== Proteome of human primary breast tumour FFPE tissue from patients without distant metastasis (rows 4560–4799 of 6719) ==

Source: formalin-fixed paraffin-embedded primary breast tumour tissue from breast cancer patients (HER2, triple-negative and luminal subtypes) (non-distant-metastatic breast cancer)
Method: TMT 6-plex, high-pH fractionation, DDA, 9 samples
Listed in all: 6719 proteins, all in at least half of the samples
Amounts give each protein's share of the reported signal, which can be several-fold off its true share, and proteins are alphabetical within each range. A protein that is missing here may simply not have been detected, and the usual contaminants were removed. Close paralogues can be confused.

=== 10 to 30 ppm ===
Gene	Protein id	Name
AAGAB	Q6PD74	Alpha- and gamma-adaptin-binding protein p34
ACYP1	G3V2U7	Acylphosphatase
ADISSP	Q9GZN8	Adipose-secreted signaling protein
AGPAT2	O15120	1-acyl-sn-glycerol-3-phosphate acyltransferase beta
ALDH1A3	P47895	Retinaldehyde dehydrogenase 3
ALG13	Q9NP73	UDP-N-acetylglucosamine transferase subunit ALG13
ALKBH4	Q9NXW9	Alpha-ketoglutarate-dependent dioxygenase alkB homolog 4
ALKBH5	Q6P6C2	RNA demethylase ALKBH5
ANTXR2	P58335	Anthrax toxin receptor 2
AP1S2	P56377	AP-1 complex subunit sigma-2
APAF1	O14727	Apoptotic protease-activating factor 1
ARHGAP10	A1A4S6	Rho GTPase-activating protein 10
ARHGEF12	Q9NZN5	Rho guanine nucleotide exchange factor 12
ASCC2	Q9H1I8	Activating signal cointegrator 1 complex subunit 2
ASF1A	Q9Y294	Histone chaperone ASF1A
ASH2L	Q9UBL3	Set1/Ash2 histone methyltransferase complex subunit ASH2
ATG2B	Q96BY7	Autophagy-related protein 2 homolog B
ATXN3	F5H211	Ataxin-3
AVEN	Q9NQS1	Cell death regulator Aven
BCAT1	P54687	Branched-chain-amino-acid aminotransferase, cytosolic
BCKDHB	P21953	2-oxoisovalerate dehydrogenase subunit beta, mitochondrial
BICD2	Q8TD16	Protein bicaudal D homolog 2
BLOC1S1	P78537	Biogenesis of lysosome-related organelles complex 1 subunit 1
BMPR2	Q13873	Bone morphogenetic protein receptor type-2
BRCC3	P46736	Lys-63-specific deubiquitinase BRCC36
C1QTNF5	Q9BXJ0	Complement C1q tumor necrosis factor-related protein 5
C2orf43	B5MDU6	UPF0554 protein C2orf43
CA8	P35219	Carbonic anhydrase-related protein
CAPN13	Q6MZZ7	Calpain-13
CCDC80	Q76M96	Coiled-coil domain-containing protein 80
CCM2	Q9BSQ5	Cerebral cavernous malformations 2 protein
CCNK	O75909	Cyclin-K
CCNY	Q8ND76	Cyclin-Y
CD248	Q9HCU0	Endosialin
CDC40	O60508	Pre-mRNA-processing factor 17
CEBPZ	Q03701	CCAAT/enhancer-binding protein zeta
CEMIP2	Q9UHN6	Cell surface hyaluronidase CEMIP2
CHEK2	O96017	Serine/threonine-protein kinase Chk2
CHSY1	Q86X52	Chondroitin sulfate synthase 1
CHTF18	Q8WVB6	Chromosome transmission fidelity protein 18 homolog
CIAO3	Q9H6Q4	Cytosolic iron-sulfur assembly component 3
CIC	I3L2J0	Protein capicua homolog
CLEC3A	J3KNC9	C-type lectin domain family 3 member A
CLIP2	Q9UDT6	CAP-Gly domain-containing linker protein 2
COMMD8	Q9NX08	COMM domain-containing protein 8
COQ8B	Q96D53	Atypical kinase COQ8B, mitochondrial
COX20	Q5RI15	Cytochrome c oxidase assembly protein COX20, mitochondrial
CRADD	P78560	Death domain-containing protein CRADD
CROT	Q9UKG9	Peroxisomal carnitine O-octanoyltransferase
CXorf38	Q8TB03	Uncharacterized protein CXorf38
CYBRD1	Q53TN4	Plasma membrane ascorbate-dependent reductase CYBRD1
CYP2S1	Q96SQ9	Cytochrome P450 2S1
DCHS1	Q96JQ0	Protocadherin-16
DCP1A	Q9NPI6	mRNA-decapping enzyme 1A
DCUN1D1	Q96GG9	DCN1-like protein 1
DDA1	Q9BW61	DET1- and DDB1-associated protein 1
DDX28	Q9NUL7	Probable ATP-dependent RNA helicase DDX28
DIP2C	Q9Y2E4	Disco-interacting protein 2 homolog C
DOK3	Q7L591	Docking protein 3
DPP8	Q6V1X1	Dipeptidyl peptidase 8
DUS3L	Q96G46	tRNA-dihydrouridine(47) synthase [NAD(P)(+)]-like
DVL3	Q92997	Segment polarity protein dishevelled homolog DVL-3
E9PI62	E9PI62	Mitochondrial GTPase 1
ECHDC2	Q86YB7	Enoyl-CoA hydratase domain-containing protein 2, mitochondrial
EFR3A	Q14156	Protein EFR3 homolog A
ELP4	G5E9D4	Elongation protein 4 homolog (S. cerevisiae), isoform CRA_b
EMC8	O43402	ER membrane protein complex subunit 8
EPN2	O95208	Epsin-2
ERGIC2	A0A087WU02	Endoplasmic reticulum-Golgi intermediate compartment protein 2
EXOC6	Q8TAG9	Exocyst complex component 6
FBXO4	Q9UKT5	F-box only protein 4
FCGR3A	M9MML0	Low affinity immunoglobulin gamma Fc region receptor III-A
FKBPL	Q9UIM3	FK506-binding protein-like
FMNL3	Q8IVF7	Formin-like protein 3
FNDC3A	Q9Y2H6	Fibronectin type-III domain-containing protein 3A
FOLR2	P14207	Folate receptor beta
FRZB	Q92765	Secreted frizzled-related protein 3
GORASP1	Q9BQQ3	Golgi reassembly-stacking protein 1
GPRC5A	Q8NFJ5	Retinoic acid-induced protein 3
GRAMD4	Q6IC98	GRAM domain-containing protein 4
GTF3C4	Q9UKN8	General transcription factor 3C polypeptide 4
GUF1	Q8N442	Translation factor GUF1, mitochondrial
GZMK	P49863	Granzyme K
HEATR5A	F5H619	HEAT repeat-containing protein 5A
HECTD4	F8VWT9	Probable E3 ubiquitin-protein ligase HECTD4
HERC1	Q15751	Probable E3 ubiquitin-protein ligase HERC1
HERPUD1	Q15011	Homocysteine-responsive endoplasmic reticulum-resident ubiquitin-like domain member 1 protein
HMCES	Q96FZ2	Abasic site processing protein HMCES
HPGDS	O60760	Hematopoietic prostaglandin D synthase
HSCB	Q8IWL3	Iron-sulfur cluster co-chaperone protein HscB
HSP90AB4P	Q58FF6	Putative heat shock protein HSP 90-beta 4
HTRA3	P83110	Serine protease HTRA3
IGF1R	P08069	Insulin-like growth factor 1 receptor
IGHV2-70	P01814	Immunoglobulin heavy variable 2-70
IGSF3	O75054	Immunoglobulin superfamily member 3
IMP4	Q96G21	U3 small nucleolar ribonucleoprotein protein IMP4
INTS13	Q9NVM9	Integrator complex subunit 13
INTS15	Q96N11	Integrator complex subunit 15
INTS6	Q9UL03	Integrator complex subunit 6
IREB2	P48200	Iron-responsive element-binding protein 2
ITGA4	A0A087WX37	Integrin alpha-4
ITIH5	C9J2H1	Inter-alpha-trypsin inhibitor heavy chain H5
KIF1B	O60333	Kinesin-like protein KIF1B
KIF3A	E9PES4	Kinesin-like protein KIF3A
KLC3	Q6P597	Kinesin light chain 3
LAMTOR3	Q9UHA4	Ragulator complex protein LAMTOR3
LGALS7	P47929	Galectin-7
LRRC14	Q15048	Leucine-rich repeat-containing protein 14
LYRM1	O43325	LYR motif-containing protein 1
LYSMD2	Q8IV50	LysM and putative peptidoglycan-binding domain-containing protein 2
MAN2A2	P49641	Alpha-mannosidase 2x
MAU2	Q9Y6X3	MAU2 chromatid cohesion factor homolog
MED24	F5GY88	Mediator of RNA polymerase II transcription subunit 24
MIEF1	B0QY95	Mitochondrial dynamics protein MID51
MLKL	Q8NB16	Mixed lineage kinase domain-like protein
MLPH	Q9BV36	Melanophilin
MOCS2	O96033	Molybdopterin synthase sulfur carrier subunit
MPRIP	H0Y2S9	Myosin phosphatase Rho-interacting protein
MSH3	P20585	DNA mismatch repair protein Msh3
MSRB2	Q9Y3D2	Methionine-R-sulfoxide reductase B2, mitochondrial
MTMR1	F8WA39	Myotubularin-related protein 1
MYL2	P10916	Myosin regulatory light chain 2, ventricular/cardiac muscle isoform
MYORG	Q6NSJ0	Myogenesis-regulating glycosidase
NAA16	Q6N069	N-alpha-acetyltransferase 16, NatA auxiliary subunit
NDST1	P52848	Bifunctional heparan sulfate N-deacetylase/N-sulfotransferase 1
NEBL	O76041	Nebulette
NFATC2	Q13469	Nuclear factor of activated T-cells, cytoplasmic 2
NHLRC3	Q5JS37	NHL repeat-containing protein 3
NHP2	Q9NX24	H/ACA ribonucleoprotein complex subunit 2
NMES1	Q9C002	Normal mucosa of esophagus-specific gene 1 protein
NOSTRIN	Q8IVI9	Nostrin
NPC1	O15118	NPC intracellular cholesterol transporter 1
NR2F6	P10588	Nuclear receptor subfamily 2 group F member 6
NRF1	Q16656	Nuclear respiratory factor 1
NSMCE3	Q96MG7	Non-structural maintenance of chromosomes element 3 homolog
OAS1	P00973	2'-5'-oligoadenylate synthase 1
OSBPL2	Q9H1P3	Oxysterol-binding protein-related protein 2
OSBPL5	Q9H0X9	Oxysterol-binding protein-related protein 5
OTULINL	Q9NUU6	Inactive ubiquitin thioesterase OTULINL
PATL1	Q86TB9	Protein PAT1 homolog 1
PBRM1	Q86U86	Protein polybromo-1
PCDH1	Q08174	Protocadherin-1
PEX13	Q92968	Peroxisomal membrane protein PEX13
PHKG2	J3KNN3	Phosphorylase b kinase gamma catalytic chain, liver/testis isoform
PHYH	O14832	Phytanoyl-CoA dioxygenase, peroxisomal
PIK3CD	F8W9P4	Phosphatidylinositol 4,5-bisphosphate 3-kinase catalytic subunit delta isoform
PITPNM1	O00562	Membrane-associated phosphatidylinositol transfer protein 1
PKP4	Q99569	Plakophilin-4
PMF1	Q6P1K2	Polyamine-modulated factor 1
PNISR	Q8TF01	Arginine/serine-rich protein PNISR
PNPLA8	Q9NP80	Calcium-independent phospholipase A2-gamma
POLR2D	O15514	DNA-directed RNA polymerase II subunit RPB4
POLR3C	Q9BUI4	DNA-directed RNA polymerase III subunit RPC3
POMT2	Q9UKY4	Protein O-mannosyl-transferase 2
POP1	Q99575	Ribonucleases P/MRP protein subunit POP1
PPIL2	Q13356	RING-type E3 ubiquitin-protein ligase PPIL2
PPP6R1	Q9UPN7	Serine/threonine-protein phosphatase 6 regulatory subunit 1
PRKCZ	Q05513	Protein kinase C zeta type
PRMT3	O60678	Protein arginine N-methyltransferase 3
PRNP	P04156	Major prion protein
PRPF39	Q86UA1	Pre-mRNA-processing factor 39
PRR36	Q9H6K5	Proline-rich protein 36
PRRC2B	Q5JSZ5	Protein PRRC2B
PSMG1	O95456	Proteasome assembly chaperone 1
PTDSS1	P48651	Phosphatidylserine synthase 1
PTGES	O14684	Prostaglandin E synthase
PTRH1	Q86Y79	Peptidyl-tRNA hydrolase
PUM3	Q15397	Pumilio homolog 3
PYGM	P11217	Glycogen phosphorylase, muscle form
RABGGTB	P53611	Geranylgeranyl transferase type-2 subunit beta
RAPGEF1	Q13905	Rap guanine nucleotide exchange factor 1
RBM45	Q8IUH3	RNA-binding protein 45
RBMS1	P29558	RNA-binding motif, single-stranded-interacting protein 1
RBPJ	Q06330	Recombining binding protein suppressor of hairless
RHOT1	Q8IXI2	Mitochondrial Rho GTPase 1
RING1	Q06587	E3 ubiquitin-protein ligase RING1
RNF31	Q96EP0	E3 ubiquitin-protein ligase RNF31
RPA3	P35244	Replication protein A 14 kDa subunit
RPAP3	Q9H6T3	RNA polymerase II-associated protein 3
RSF1	Q96T23	Remodeling and spacing factor 1
RWDD1	Q9H446	RWD domain-containing protein 1
SEC14L3	Q9UDX4	SEC14-like protein 3
SEPT10	B5ME97	Septin 10, isoform CRA_c
SEPTIN6	Q14141	Septin-6
SERPINE2	P07093	Glia-derived nexin
SF3B5	Q9BWJ5	Splicing factor 3B subunit 5
SLC16A3	O15427	Monocarboxylate transporter 4
SLC17A5	Q9NRA2	Sialin
SLC33A1	O00400	Acetyl-coenzyme A transporter 1
SLC4A2	P04920	Anion exchange protein 2
SMAD5	Q99717	Mothers against decapentaplegic homolog 5
SMG9	Q9H0W8	Nonsense-mediated mRNA decay factor SMG9
SRP19	P09132	Signal recognition particle 19 kDa protein
SRPX2	O60687	Sushi repeat-containing protein SRPX2
SS18	Q15532	Protein SSXT
STC2	O76061	Stanniocalcin-2
STX8	Q9UNK0	Syntaxin-8
TDRKH	F6TB26	Tudor and KH domain-containing protein
TEAD3	Q99594	Transcriptional enhancer factor TEF-5
TERF2IP	Q9NYB0	Telomeric repeat-binding factor 2-interacting protein 1
THOC5	Q13769	THO complex subunit 5
THOC7	Q6I9Y2	THO complex subunit 7
THY1	E9PNQ8	Thy-1 membrane glycoprotein
TIMM8B	G3XAN8	Mitochondrial import inner membrane translocase subunit Tim8 B
TJAP1	Q5JTD0	Tight junction-associated protein 1
TMEM106B	Q9NUM4	Transmembrane protein 106B
TMEM165	Q9HC07	Putative divalent cation/proton antiporter TMEM165
TMEM41B	Q5BJD5	Transmembrane protein 41B
TMEM68	Q96MH6	DGAT1/2-independent enzyme synthesizing storage lipids
TMEM70	Q9BUB7	Transmembrane protein 70, mitochondrial
TMEM9	B1ALM5	Transmembrane protein 9
TOMM7	Q9P0U1	Mitochondrial import receptor subunit TOM7 homolog
TPRKB	Q9Y3C4	EKC/KEOPS complex subunit TPRKB
TRAPPC11	Q7Z392	Trafficking protein particle complex subunit 11
TRIM32	Q13049	E3 ubiquitin-protein ligase TRIM32
TRIM33	Q9UPN9	E3 ubiquitin-protein ligase TRIM33
TTC27	Q6P3X3	Tetratricopeptide repeat protein 27
TUBAL3	A6NHL2	Tubulin alpha chain-like 3
TUFT1	Q9NNX1	Tuftelin
TUSC1	Q2TAM9	Tumor suppressor candidate gene 1 protein
TXNL4A	P83876	Thioredoxin-like protein 4A
UACA	Q9BZF9	Uveal autoantigen with coiled-coil domains and ankyrin repeats
UBR2	Q8IWV8	E3 ubiquitin-protein ligase UBR2
UNK	Q9C0B0	RING finger protein unkempt homolog
USP13	Q92995	Ubiquitin carboxyl-terminal hydrolase 13
VMA12	Q8N511	Vacuolar ATPase assembly protein VMA12
VRK2	Q86Y07	Serine/threonine-protein kinase VRK2
VTI1A	Q96AJ9	Vesicle transport through interaction with t-SNAREs homolog 1A
WDR12	Q9GZL7	Ribosome biogenesis protein WDR12
WDR36	Q8NI36	WD repeat-containing protein 36
WDR45	Q9Y484	WD repeat domain phosphoinositide-interacting protein 4
WWOX	Q9NZC7	WW domain-containing oxidoreductase
XDH	P47989	Xanthine dehydrogenase/oxidase
YIPF3	E7EQR8	Protein YIPF3
YIPF4	Q9BSR8	Protein YIPF4
ZFP36L1	Q07352	mRNA decay activator protein ZFP36L1
ZFYVE19	Q96K21	Abscission/NoCut checkpoint regulator
ZFYVE21	Q9BQ24	Zinc finger FYVE domain-containing protein 21
ZGPAT	Q8N5A5	Zinc finger CCCH-type with G patch domain-containing protein
ZHX2	Q9Y6X8	Zinc fingers and homeoboxes protein 2